Probable 26S proteasome complex subunit sem1 (Sem1) in Drosophila melanogaster

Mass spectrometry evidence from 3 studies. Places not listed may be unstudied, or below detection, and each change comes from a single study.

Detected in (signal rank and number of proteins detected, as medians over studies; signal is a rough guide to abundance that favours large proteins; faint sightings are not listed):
  testis: rank 1800 of 5700 (1 study)
  preblastoderm embryo extract: rank 1700 of 2500 (1 study)
  whole body: rank 1900 of 3100 (1 study)